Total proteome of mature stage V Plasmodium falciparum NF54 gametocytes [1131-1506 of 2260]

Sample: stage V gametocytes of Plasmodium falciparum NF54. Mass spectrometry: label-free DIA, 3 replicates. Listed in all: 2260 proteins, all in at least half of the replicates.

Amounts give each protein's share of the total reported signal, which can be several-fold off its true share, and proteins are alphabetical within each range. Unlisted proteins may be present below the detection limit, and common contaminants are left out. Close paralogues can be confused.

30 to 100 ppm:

| gene name | name |
| --- | --- |
| AKLP2 | Inactive adenylate kinase |
| APE1 | DNA-(apurinic or apyrimidinic site) endonuclease |
| CRK2 | Cyclin-dependent kinase 2 homolog |
| CS | Chorismate synthase |
| DPAP1 | Dipeptidyl aminopeptidase 1 |
| GPI8 | GPI-anchor transamidase |
| IscS | Cysteine desulfurase IscS |
| LSM8 | U6 snRNA-associated Sm-like protein LSm8 |
| LytB | 4-hydroxy-3-methylbut-2-enyl diphosphate reductase, apicoplast |
| METAP1b | Methionine aminopeptidase 1b |
| NT1 | Nucleoside transporter 1 |
| P113 | Surface protein P113 |
| PDEalpha | cGMP-specific 3',5'-cyclic phosphodiesterase alpha |
| PF11_0213 | Uncharacterized protein PF3D7_1120600 |
| PF11_0455 | Coiled-coil domain-containing protein PF3D7_1144200 |
| PF12 | Merozoite surface protein P12 |
| PF3D7_0103000 | Vacuolar protein sorting-associated protein VTA1, putative |
| PF3D7_0105300 | Cyclase-associated protein |
| PF3D7_0106400 | Pre-rRNA-processing protein TSR2, putative |
| PF3D7_0108300 | Uncharacterized protein |
| PF3D7_0111900 | Mitochondrial distribution and morphology protein 35 |
| PF3D7_0205200 | MORN repeat protein, putative |
| PF3D7_0210200 | Uncharacterized protein PF3D7_0210200 |
| PF3D7_0211500 | GAF domain-related protein, putative |
| PF3D7_0213200 | Transmembrane protein |
| PF3D7_0216900 | Plasmodium RESA N-terminal domain-containing protein |
| PF3D7_0302100 | Serine/threonine protein kinase |
| PF3D7_0302800 | RNA-binding protein, putative |
| PF3D7_0303400 | Palmitoyltransferase |
| PF3D7_0304500 | 1-cys-glutaredoxin-like protein-1 |
| PF3D7_0309300 | N2227-like protein, putative |
| PF3D7_0310600.1 | Eukaryotic translation initiation factor 3 subunit K |
| PF3D7_0310700 | Trafficking protein particle complex subunit |
| PF3D7_0311300 | Phosphatidylinositol 3- and 4-kinase, putative |
| PF3D7_0311600 | Dolichyl-diphosphooligosaccharide--protein glycosyltransferase subunit 1 |
| PF3D7_0312300 | 26S proteasome regulatory subunit RPN12, putative |
| PF3D7_0313000 | Uncharacterized protein |
| PF3D7_0314000 | HSP20-like chaperone, putative |
| PF3D7_0314400 | Serine/threonine-protein phosphatase |
| PF3D7_0314700 | RING finger protein RNF1 |
| PF3D7_0316600 | Formate-nitrite transporter |
| PF3D7_0317700 | CPSF (Cleavage and polyadenylation specific factor), subunit A, putative |
| PF3D7_0317800 | 26S proteasome non-ATPase regulatory subunit 9, putative |
| PF3D7_0318200 | DNA-directed RNA polymerase subunit |
| PF3D7_0318400 | Uncharacterized protein |
| PF3D7_0319700 | ABC transporter I family member 1, putative |
| PF3D7_0323000 | Translation machinery-associated protein 7, putative |
| PF3D7_0323300 | Uncharacterized protein |
| PF3D7_0410900 | Uncharacterized protein |
| PF3D7_0412200 | Uncharacterized protein |
| PF3D7_0414300 | Rab5-interacting protein, putative |
| PF3D7_0416500 | Repressor of RNA polymerase III transcription MAF1 |
| PF3D7_0417300 | LETM1-like protein, putative |
| PF3D7_0501000 | Uncharacterized protein |
| PF3D7_0503200 | Origin recognition complex subunit 1 |
| PF3D7_0505700 | Uncharacterized protein |
| PF3D7_0511700 | EKC/KEOPS complex subunit CGI121 |
| PF3D7_0512900 | AKAP-like protein |
| PF3D7_0515000 | Pre-mRNA-splicing factor CWC2, putative |
| PF3D7_0515800 | BolA-like protein, putative |
| PF3D7_0517500 | UTP--glucose-1-phosphate uridylyltransferase, putative |
| PF3D7_0518600 | WD repeat-containing protein 26, putative |
| PF3D7_0520200 | Mediator of RNA polymerase II transcription subunit 17, putative |
| PF3D7_0521800 | AFG1-like ATPase, putative |
| PF3D7_0521900 | Uncharacterized protein |
| PF3D7_0522100 | Uncharacterized protein |
| PF3D7_0523400 | DnaJ protein, putative |
| PF3D7_0524800 | Ubiquitin fusion degradation protein 1, putative |
| PF3D7_0525400 | 7-helix-1 protein |
| PF3D7_0525900 | NIMA related kinase 2 |
| PF3D7_0526900 | Transmembrane emp24 domain-containing protein, putative |
| PF3D7_0528000 | Proteasome maturation factor UMP1, putative |
| PF3D7_0528500 | F-actin-capping protein subunit alpha |
| PF3D7_0528900 | Uncharacterized protein |
| PF3D7_0530100 | SNARE protein, putative |
| PF3D7_0530200 | Phosphoenolpyruvate/phosphate translocator |
| PF3D7_0601600 | Tetratricopeptide repeat protein, putative |
| PF3D7_0602100 | ATP-dependent RNA helicase, putative |
| PF3D7_0603100 | RNA-binding protein, putative |
| PF3D7_0603500 | Cation/H+ antiporter |
| PF3D7_0605100 | RNA-binding protein, putative |
| PF3D7_0605600 | Nucleoside diphosphate kinase, putative |
| PF3D7_0606600 | WD repeat-containing protein |
| PF3D7_0607100 | MYND-type zinc finger protein, putative |
| PF3D7_0607400 | G-protein associated signal transduction protein, putative |
| PF3D7_0609500 | VWFA domain-containing protein |
| PF3D7_0609800 | Palmitoyltransferase |
| PF3D7_0610200 | RNA-binding protein 25, putative |
| PF3D7_0611900 | Lsm12, putative |
| PF3D7_0613700 | Syntaxin-binding protein, putative |
| PF3D7_0618600 | Rhomboid protease ROM10 |
| PF3D7_0618700 | Trafficking protein particle complex subunit 6A, putative |
| PF3D7_0619000.1 | FPL domain-containing protein |
| PF3D7_0623100 | Nuclear polyadenylated RNA-binding protein NAB2, putative |
| PF3D7_0624600 | SNF2 helicase, putative |
| PF3D7_0627800 | Acetyl-CoA synthetase, putative |
| PF3D7_0628000 | 6-pyruvoyltetrahydropterin synthase |
| PF3D7_0629400 | Polyadenylate-binding protein 3, putative |
| PF3D7_0629800 | Cullin-like protein, putative |
| PF3D7_0630300 | DNA-directed DNA polymerase |
| PF3D7_0630800 | TPH domain-containing protein, putative |
| PF3D7_0704600 | E3 ubiquitin-protein ligase |
| PF3D7_0707400 | AAA family ATPase, putative |
| PF3D7_0708000 | Cytoskeleton associated protein, putative |
| PF3D7_0708300 | Non-specific serine/threonine protein kinase |
| PF3D7_0708900 | Protein SCO1, putative |
| PF3D7_0709200 | Glutaredoxin-like protein |
| PF3D7_0709700 | Prodrug activation and resistance esterase |
| PF3D7_0710100 | Uncharacterized protein |
| PF3D7_0715100 | c-Myc-binding protein, putative |
| PF3D7_0715800 | Drug/metabolite transporter DMT1, putative |
| PF3D7_0715900 | Cation diffusion facilitator family protein, putative |
| PF3D7_0719500 | LEM3/CDC50 family protein, putative |
| PF3D7_0723500 | Dynactin subunit 5, putative |
| PF3D7_0724400 | Mitochondrial import inner membrane translocase subunit TIM14, putative |
| PF3D7_0726500 | Ubiquitin carboxyl-terminal hydrolase, putative |
| PF3D7_0728200 | Actin-like protein, putative |
| PF3D7_0728500 | EF-hand domain-containing protein |
| PF3D7_0730400 | IMP1-like protein, putative |
| PF3D7_0801300 | von Willebrand factor A domain-related protein |
| PF3D7_0802900 | Uncharacterized protein |
| PF3D7_0804900 | GTPase-activating protein, putative |
| PF3D7_0809250 | Uncharacterized protein |
| PF3D7_0810700 | Uncharacterized protein |
| PF3D7_0811600 | Uncharacterized protein |
| PF3D7_0813100 | Uncharacterized protein |
| PF3D7_0813400 | Uncharacterized protein |
| PF3D7_0813500 | PUB domain-containing protein, putative |
| PF3D7_0819500 | DUF155 domain-containing protein |
| PF3D7_0821300 | ATP-dependent RNA helicase DHX36, putative |
| PF3D7_0824200 | Uncharacterized protein |
| PF3D7_0907600 | Translation initiation factor SUI1, putative |
| PF3D7_0909400 | Exoribonuclease, putative |
| PF3D7_0909900 | Helicase SKI2W, putative |
| PF3D7_0910600 | SNARE protein |
| PF3D7_0911100 | START domain-containing protein |
| PF3D7_0913300 | NAD(+) kinase |
| PF3D7_0913400 | EFP domain-containing protein |
| PF3D7_0914900 | BSD-domain protein, putative |
| PF3D7_0915100 | SUMO-conjugating enzyme UBC9 |
| PF3D7_0915200 | Ribonuclease H2 subunit C, putative |
| PF3D7_0916700 | RNA-binding protein musashi, putative |
| PF3D7_0917000 | Merozoite organizing protein |
| PF3D7_0917600 | Pre-mRNA-splicing factor ATP-dependent RNA helicase PRP43, putative |
| PF3D7_0918300 | Eukaryotic translation initiation factor 3 subunit F, putative |
| PF3D7_0918800 | Dihydrouridine synthase, putative |
| PF3D7_0919700 | Pyridoxal phosphate homeostasis protein |
| PF3D7_0920100 | Chaperone, putative |
| PF3D7_0920500 | ADP-ribosylation factor, putative |
| PF3D7_0920900 | U4/U6 snRNA-associated-splicing factor, putative |
| PF3D7_0921900 | Uncharacterized protein |
| PF3D7_0923200 | Nitric oxide synthase, putative |
| PF3D7_0924300 | Thiamine diphosphokinase |
| PF3D7_0926400 | Monocarboxylate transporter, putative |
| PF3D7_0929700 | Uncharacterized protein |
| PF3D7_0932900 | Uncharacterized protein |
| PF3D7_0935000 | U2 small nuclear ribonucleoprotein B'', putative |
| PF3D7_0935900 | Ring-exported protein 1 |
| PF3D7_1002700 | Uncharacterized protein |
| PF3D7_1003100 | Uncharacterized protein |
| PF3D7_1003700 | Exonuclease 1 |
| PF3D7_1006600 | Phosducin-like protein 3, putative |
| PF3D7_1007800 | Uncharacterized protein |
| PF3D7_1009000 | Diphthine methyl ester synthase |
| PF3D7_1009400 | Zinc finger protein, putative |
| PF3D7_1010400 | MORN repeat protein, putative |
| PF3D7_1010500 | Ankyrin-repeat protein, putative |
| PF3D7_1010900 | PIH1 N-terminal domain-containing protein |
| PF3D7_1011800 | PRE-binding protein |
| PF3D7_1014300 | SPRY domain-containing protein, putative |
| PF3D7_1014400 | MO15-related protein kinase |
| PF3D7_1015000 | FAD synthetase, putative |
| PF3D7_1016100 | Uncharacterized protein |
| PF3D7_1018300 | Peptidase, putative |
| PF3D7_1021100 | Uncharacterized protein |
| PF3D7_1021200 | Uncharacterized protein |
| PF3D7_1021400 | Transmembrane 9 superfamily member |
| PF3D7_1021900 | PHAX domain-containing protein, putative |
| PF3D7_1023000 | Uncharacterized protein |
| PF3D7_1025100 | Glutamine--fructose-6-phosphate transaminase (isomerizing) |
| PF3D7_1029200 | WD repeat-containing protein, putative |
| PF3D7_1029400 | LEM3/CDC50 family protein, putative |
| PF3D7_1029500 | Uncharacterized protein |
| PF3D7_1030600 | Probable tRNA N6-adenosine threonylcarbamoyltransferase |
| PF3D7_1031400.1 | OTU-like cysteine protease |
| PF3D7_1033200 | Early transcribed membrane protein 10.2 |
| PF3D7_1033700 | Bromodomain protein 1 |
| PF3D7_1034000 | Sec1 family protein, putative |
| PF3D7_1034700 | ADP-ribosylation factor, putative |
| PF3D7_1036900 | Uncharacterized protein |
| PF3D7_1037700 | Enhancer of rudimentary homolog |
| PF3D7_1037800 | Dynein intermediate chain, putative |
| PF3D7_1038300 | Leucine-rich repeat protein |
| PF3D7_1103800 | CCR4-NOT transcription complex subunit 1, putative |
| PF3D7_1104700.1 | DNA-directed RNA polymerase III subunit RPC8, putative |
| PF3D7_1106900 | Uncharacterized protein |
| PF3D7_1108800 | Uncharacterized protein |
| PF3D7_1110400 | RNA-binding protein, putative |
| PF3D7_1111600 | Endonuclease/exonuclease/phosphatase family protein, putative |
| PF3D7_1111900 | Ubiquitinyl hydrolase 1 |
| PF3D7_1112900 | Uncharacterized protein |
| PF3D7_1113800 | Uncharacterized protein |
| PF3D7_1116000 | Rhoptry neck protein 4 |
| PF3D7_1118100 | AP complex subunit sigma |
| PF3D7_1118800 | Actin-related protein 2/3 complex subunit 1, putative |
| PF3D7_1120500 | tRNA nucleotidyltransferase, putative |
| PF3D7_1121700 | Protein GCN20 |
| PF3D7_1122100 | GPI transamidase component GPI16, putative |
| PF3D7_1124800 | Ribosome biogenesis regulatory protein |
| PF3D7_1125600 | Uncharacterized protein |
| PF3D7_1130000 | Phosphoacetylglucosamine mutase, putative |
| PF3D7_1130600 | tRNA:m(4)X modification enzyme TRM13 |
| PF3D7_1137700 | Calcium-binding protein, putative |
| PF3D7_1138100 | Ubiquitin-related modifier 1 homolog |
| PF3D7_1139500.1 | AAA family ATPase, putative |
| PF3D7_1141200 | ATP synthase-associated protein, putative |
| PF3D7_1141600 | Dolichol-phosphate mannosyltransferase subunit 1 |
| PF3D7_1143600 | Uncharacterized protein |
| PF3D7_1144000 | 40S ribosomal protein S21 |
| PF3D7_1146500 | Leucine-rich repeat protein |
| PF3D7_1147700 | ATP synthase subunit delta, mitochondrial, putative |
| PF3D7_1147900 | Peroxisome assembly protein 22, putative |
| PF3D7_1200800 | Serine/threonine protein kinase, FIKK family |
| PF3D7_1205900 | DUF726-domain-containing protein |
| PF3D7_1209700 | Transmembrane protein |
| PF3D7_1210100 | Syntaxin, Qa-SNARE family |
| PF3D7_1212400 | Tetratricopeptide repeat protein, putative |
| PF3D7_1213900 | eIF-2B GDP-GTP exchange factor subunit epsilon |
| PF3D7_1214900 | Uncharacterized protein |
| PF3D7_1215500 | RIIa domain-containing protein |
| PF3D7_1219600 | Phospholipid-transporting ATPase |
| PF3D7_1221600 | Protein TSSC1, putative |
| PF3D7_1223800 | Citrate/oxoglutarate carrier protein, putative |
| PF3D7_1227100 | DNA helicase 60 |
| PF3D7_1227500 | Protein SOC2, putative |
| PF3D7_1229300 | Rhoptry protein |
| PF3D7_1229700 | Uncharacterized protein |
| PF3D7_1231300 | TOG domain-containing protein |
| PF3D7_1231500 | Mitosis protein dim1, putative |
| PF3D7_1233600 | Asparagine and aspartate rich protein 1 |
| PF3D7_1234300 | DNA polymerase II subunit 2 |
| PF3D7_1234800 | Splicing factor 3B subunit 3, putative |
| PF3D7_1234900 | CHCH domain-containing protein |
| PF3D7_1235500 | mRNA methyltransferase, putative |
| PF3D7_1236900 | Uncharacterized protein |
| PF3D7_1238600 | Sphingomyelin phosphodiesterase |
| PF3D7_1239600 | Hydroxyethylthiazole kinase |
| PF3D7_1244100 | N-alpha-acetyltransferase 15, NatA auxiliary subunit, putative |
| PF3D7_1245100 | Kinesin-13, putative |
| PF3D7_1245600 | Kinesin, putative |
| PF3D7_1248600 | GPI transamidase component PIG-S |
| PF3D7_1250700 | Transcription initiation factor IIA subunit 2, putative |
| PF3D7_1303900 | Sld5 domain-containing protein |
| PF3D7_1306200 | Alpha/beta hydrolase |
| PF3D7_1306900 | U1 small nuclear ribonucleoprotein A, putative |
| PF3D7_1307000 | Exosome complex component RRP40, putative |
| PF3D7_1307400 | Uncharacterized protein |
| PF3D7_1308000 | Uncharacterized protein |
| PF3D7_1308100 | CCAAT-binding transcription factor, putative |
| PF3D7_1308200 | Carbamoyl phosphate synthetase |
| PF3D7_1308500 | Uncharacterized protein |
| PF3D7_1311200 | Alternative splicing regulator, putative |
| PF3D7_1311700 | Cytochrome c, putative |
| PF3D7_1313700 | Maf-like protein, putative |
| PF3D7_1314000 | Uncharacterized protein |
| PF3D7_1315000 | Uncharacterized protein |
| PF3D7_1317000 | U4/U6.U5 tri-snRNP-associated protein 2, putative |
| PF3D7_1319000 | Uncharacterized protein |
| PF3D7_1319700 | Protein phosphatase PP2A regulatory subunit A, putative |
| PF3D7_1322200 | TOG domain-containing protein |
| PF3D7_1322800 | Uncharacterized protein |
| PF3D7_1323900 | Protein BCP1, putative |
| PF3D7_1324400 | PRELI domain-containing protein, putative |
| PF3D7_1326100 | WD repeat-containing protein, putative |
| PF3D7_1326500 | Uncharacterized protein |
| PF3D7_1327300 | Uncharacterized protein |
| PF3D7_1328400 | DUF1279 domain-containing protein |
| PF3D7_1328500 | Alpha/beta-hydrolase, putative |
| PF3D7_1329100 | Myosin F, putative |
| PF3D7_1332000 | Syntaxin, Qa-SNARE family |
| PF3D7_1332300 | Trafficking protein particle complex subunit 2, putative |
| PF3D7_1333800 | Voldacs domain-containing protein, putative |
| PF3D7_1336400 | RanBPM and CLTH-like protein, putative |
| PF3D7_1337000 | Mitochondrial intermediate peptidase, putative |
| PF3D7_1339000 | Uncharacterized protein |
| PF3D7_1342400 | Casein kinase II subunit beta |
| PF3D7_1342800 | Phosphoenolpyruvate carboxykinase (ATP) |
| PF3D7_1343300 | CDT1-like protein, putative |
| PF3D7_1343400 | DNA repair protein RAD5, putative |
| PF3D7_1343900 | U4/U6 small nuclear ribonucleoprotein PRP4, putative |
| PF3D7_1345800 | Uncharacterized protein |
| PF3D7_1346000 | Dynactin subunit 2, putative |
| PF3D7_1346400 | VPS13 domain-containing protein, putative |
| PF3D7_1346600 | DUF6827 domain-containing protein |
| PF3D7_1348900 | Uncharacterized protein |
| PF3D7_1349000 | Uncharacterized protein |
| PF3D7_1352800 | Vacuolar fusion protein MON1, putative |
| PF3D7_1353700 | Reactive oxygen species modulator 1, putative |
| PF3D7_1355600 | PhIL1 interacting protein PIP1 |
| PF3D7_1358900 | GTP-binding protein, putative |
| PF3D7_1359200 | High mobility group protein B4, putative |
| PF3D7_1361600 | Fe-S assembly protein IscX, putative |
| PF3D7_1363200 | Bifunctional polynucleotide phosphatase/kinase |
| PF3D7_1364800 | DNA-directed RNA polymerases I, II, and III subunit RPABC1, putative |
| PF3D7_1366000 | Uncharacterized protein |
| PF3D7_1366400 | Rhoptry protein RHOP148 |
| PF3D7_1366800 | Phosphatidylserine synthase, putative |
| PF3D7_1369000 | Glycosylphosphatidylinositol anchor attachment 1 protein, putative |
| PF3D7_1369400 | Uncharacterized protein |
| PF3D7_1401300 | Epoxide hydrolase 2 |
| PF3D7_1402000 | Exopolyphosphatase |
| PF3D7_1403000 | Uncharacterized protein |
| PF3D7_1403400 | NYD-SP28_assoc domain-containing protein |
| PF3D7_1405700 | RING zinc finger protein, putative |
| PF3D7_1406000 | RNA-binding protein 8A, putative |
| PF3D7_1406100 | Tubby domain-containing protein, putative |
| PF3D7_1406300 | Glycerophosphodiester phosphodiesterase |
| PF3D7_1407200 | t-SNARE coiled-coil homology domain-containing protein |
| PF3D7_1407700 | Uncharacterized protein |
| PF3D7_1408400 | FANCJ-like helicase, putative |
| PF3D7_1408700 | ubiquitinyl hydrolase 1 |
| PF3D7_1412100 | Mini-chromosome maintenance complex-binding protein, putative |
| PF3D7_1412700 | AAA family ATPase, putative |
| PF3D7_1412900.1 | Ubiquitin-conjugating enzyme E2, putative |
| PF3D7_1414300 | 60S ribosomal protein L10, putative |
| PF3D7_1415000 | Uracil-DNA glycosylase |
| PF3D7_1416000 | Uncharacterized protein |
| PF3D7_1416400 | Uncharacterized protein |
| PF3D7_1418200 | Uncharacterized protein |
| PF3D7_1420200 | Myosin-specific chaperone UNC, putative |
| PF3D7_1421000 | DIX domain-containing protein, putative |
| PF3D7_1421100 | Uncharacterized protein |
| PF3D7_1423700 | NTF2 domain-containing protein |
| PF3D7_1425900 | DUF383 domain-containing protein |
| PF3D7_1435500 | Clathrin light chain |
| PF3D7_1435700.1 | Ataxin-2 like protein, putative |
| PF3D7_1437400 | Pantothenate kinase 2, putative |
| PF3D7_1438000 | Eukaryotic translation initiation factor 2A |
| PF3D7_1442900 | Protein transport protein SEC7, putative |
| PF3D7_1445500 | Nuclear nucleic acid-binding protein C1D |
| PF3D7_1445700 | Uncharacterized protein |
| PF3D7_1446900 | Glutaminyl-peptide cyclotransferase, putative |
| PF3D7_1447400 | Uncharacterized protein |
| PF3D7_1447700 | Phospholipid/glycerol acyltransferase domain-containing protein |
| PF3D7_1447900 | Multidrug resistance protein 2 |
| PF3D7_1449100 | CLASP domain-containing protein, putative |
| PF3D7_1450300 | NADPH--cytochrome P450 reductase, putative |
| PF3D7_1451900 | Ribosome biogenesis protein TSR1, putative |
| PF3D7_1452200 | Aminomethyltransferase, putative |
| PF3D7_1452500 | Syntaxin-6, putative |
| PF3D7_1454000 | RNA-binding protein, putative |
| PF3D7_1456300 | Uncharacterized protein |
| PF3D7_1456400 | Uncharacterized protein |
| PF3D7_1464800 | Uncharacterized protein |
| PF3D7_1465800 | Dynein beta chain, putative |
| PF3D7_1466100 | Serine/threonine-protein phosphatase |
| PF3D7_1467900 | Rab GTPase activator, putative |
| PF3D7_1468900 | Zinc finger protein, putative |
| PF3D7_1469100 | SNARE protein |
| PF3D7_1469200 | Shewanella-like protein phosphatase 1, putative |
| PF3D7_1470400 | Mitochondrial pyruvate carrier |
| PF3D7_1470700 | Asparagine-rich protein |
| PF3D7_1472900 | Dihydroorotase |
| PF3D7_1474000 | Uncharacterized protein |
| PF3D7_1477700 | PRESAN domain-containing protein |
| PF3D7_1478100 | Uncharacterized protein |
| PFA_0530c | Adenylate kinase isoenzyme 6 homolog |
| PFC0810c | Uncharacterized protein PFC0810c |
| PFI0700c | tRNA (guanine(37)-N(1))-methyltransferase |
| PFS12P | Surface protein P12p |
| PFS38 | Merozoite surface protein P38 |
| PMRT1 | Plasma membrane resident transporter 1 |
| prx | 1-cys peroxiredoxin |
| RhopH2 | High molecular weight rhoptry protein 2 |
| SEC11 | Signal peptidase complex catalytic subunit SEC11 |
| VPS60 | Putative vacuolar protein sorting-associated protein 60 |